== SPADH CUB domain-containing protein, Homo sapiens ==

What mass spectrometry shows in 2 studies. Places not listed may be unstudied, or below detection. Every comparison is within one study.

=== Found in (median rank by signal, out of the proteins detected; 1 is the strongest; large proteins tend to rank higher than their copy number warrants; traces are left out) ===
  seminal plasma	rank 500 of 780 (1 study)
  semen	rank 880 of 1800 (1 study)
  sperm	rank 2300 of 5300 (2 studies, 1400 to 3200)